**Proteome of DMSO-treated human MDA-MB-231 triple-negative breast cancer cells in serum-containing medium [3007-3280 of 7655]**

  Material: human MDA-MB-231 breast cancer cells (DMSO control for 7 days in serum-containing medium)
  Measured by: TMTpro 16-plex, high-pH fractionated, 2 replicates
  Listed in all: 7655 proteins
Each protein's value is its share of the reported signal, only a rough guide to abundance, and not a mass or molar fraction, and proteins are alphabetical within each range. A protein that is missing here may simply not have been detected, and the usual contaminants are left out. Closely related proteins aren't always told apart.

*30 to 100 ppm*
  AACS
  ABCC1
  ABHD16A
  ACAD8
  ACBD6
  ACOX1
  ACSF2
  ACSS3
  ACTN2
  ACY1
  ADI1
  AHR
  AIDA
  AK3
  ALKBH5
  ANAPC4
  ANKRD50
  ANO10
  APIP
  ARIH2
  ARMC9
  ASAH1
  ASAP2
  ATAD3B
  ATAD5
  ATOX1
  ATP5ME
  ATP6V0A2
  ATR
  BAX
  BCAT2
  BCL9L
  BDH1
  BNIP1
  BRD3
  C8orf33
  CAPN7
  CARHSP1
  CARMIL1
  CASC3
  CCDC25
  CCDC43
  CCDC90B
  CCDC91
  CD47
  CDCP1
  CDK13
  CDK9
  CHD3
  CHEK1
  CHID1
  CLPP
  CMSS1
  COMMD4
  COPS7A
  COX5B
  CPSF4
  CPVL
  CRLF3
  CTBP2
  CTSB
  CTU2
  DAB2
  DCP2
  DCTPP1
  DCXR
  DDX49
  DENND4C
  DHX33
  DNAJB14
  DPF2
  DPM1
  DR1
  DUSP23
  DYNLRB1
  EARS2
  EIF4E2
  ELP2
  EMC2
  EML3
  EPHX1
  EPM2AIP1
  EPN1
  ERI3
  ERLIN2
  ETHE1
  EVI5
  EXOSC5
  FAHD1
  FAHD2A
  FASTKD2
  FCHSD1
  FECH
  FHL1
  FHL3
  FIS1
  FN3KRP
  FRMD6
  FZD6
  GALM
  GFPT2
  GINS3
  GLB1
  GNB4
  GNG12
  GNPDA1
  GNPNAT1
  GTF2B
  GTF2H4
  GTPBP10
  GTSE1
  H2AC20
  HAUS6
  HAUS8
  HDHD5
  HELZ2
  HPS3
  HS2ST1
  HTATIP2
  IDH2
  IFIT1
  IGFBP7
  IL18
  INTS2
  IRF2BP2
  ISG15
  ITGA5
  KATNB1
  KGD4
  KIF3B
  KNL1
  LIMD1
  LMAN2L
  LPXN
  LRRC57
  LRWD1
  LYPLA1
  MALT1
  MAP3K20
  MAP3K4
  MAPKAPK3
  MCM3AP
  MED16
  MED4
  MED6
  MIA2
  MIB1
  MICAL1
  MICALL1
  MICU1
  MIF
  MINK1
  MIS18A
  MMTAG2
  MRPL16
  MRPL2
  MRPL30
  MRPS26
  MRPS28
  MRPS34
  MRRF
  MTA1
  MTCH1
  MTCH2
  NCBP3
  NDRG3
  NDUFA9
  NDUFB10
  NME7
  NMI
  NOB1
  NPTN
  NRBP1
  NSD3
  NSMCE3
  NTMT1
  NUBP1
  NVL
  OSGEP
  OSTF1
  P3H2
  P4HA2
  PAIP2
  PAK1IP1
  PCLAF
  PEF1
  PHLDA2
  PIK3CA
  PITHD1
  PKP3
  PLBD2
  POLR1F
  POLR2H
  POLR3A
  PPIL3
  PPIP5K2
  PPM1A
  PPP4C
  PPP6C
  RAB32
  RAP2B
  RBFOX2
  RBMS2
  RBMXL1
  RCOR3
  RIPK1
  RNF113A
  RPIA
  RPS29
  RPS6KA3
  RPS6KA4
  RPTOR
  RSRC2
  RUNX1
  SCAMP1
  SCCPDH
  SDCBP
  SETD7
  SF3B6
  SHC1
  SIPA1
  SLC12A2
  SLC35B2
  SLC39A14
  SLC39A7
  SLC4A7
  SLFN5
  SLU7
  SMAD4
  SNRPG
  SNX27
  SNX4
  SPC24
  SPINT2
  SPOUT1
  SSR3
  STRN3
  SUMO1
  SUN2
  SUPT4H1
  SYDE1
  TAOK1
  TBC1D23
  TBL1XR1
  TGFB1I1
  THOC7
  TOLLIP
  TOX4
  TRAPPC11
  TRMT11
  TSC1
  TSC2
  TUBB3
  TXNL4A
  UBE2J1
  UBE2Q1
  UBFD1
  UBQLN4
  UEVLD
  VPS11
  WAC
  WASH2P
  WASL
  WDR82
  WRNIP1
  XPO4
  XRN1
  YES1
  ZC3H7B
  ZC3HC1
  ZDHHC5
  ZMYND11
  ZNF280C
  ZNF687